Title: Sus scrofa VARS2 Valine--tRNA ligase, mitochondrial

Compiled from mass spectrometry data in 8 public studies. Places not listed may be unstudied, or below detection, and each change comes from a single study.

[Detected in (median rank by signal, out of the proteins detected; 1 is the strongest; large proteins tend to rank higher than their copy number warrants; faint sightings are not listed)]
  anterior pituitary cells — rank 1700 of 6400 (1 study)
  granulosa cells — rank 1900 of 3700 (2 studies, 960 to 2800)
  heart left ventricle — rank 2000 of 3500 (1 study)
  left ventricle — rank 2400 of 5000 (1 study)
  right ventricle — rank 2600 of 5000 (1 study)
  longissimus dorsi muscle — rank 2700 of 5100 (1 study)
  jejunum — rank 2400 of 3500 (1 study)
  right atrium — rank 3100 of 5200 (1 study)
  pancreatic ductal organoids — rank 4100 of 8300 (1 study)
  left atrium — rank 3200 of 5200 (1 study)